## NCU04153 (Pseudouridine synthase) in Neurospora crassa

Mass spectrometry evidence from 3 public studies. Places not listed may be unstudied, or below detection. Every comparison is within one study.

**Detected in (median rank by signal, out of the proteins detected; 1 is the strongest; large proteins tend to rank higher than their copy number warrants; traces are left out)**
mycelium [#1600 of 3600 (1 study)]
cultured cells [#1600 of 3200 (2 studies, 1500 to 1700)]
conidia [#2400 of 3600 (1 study)]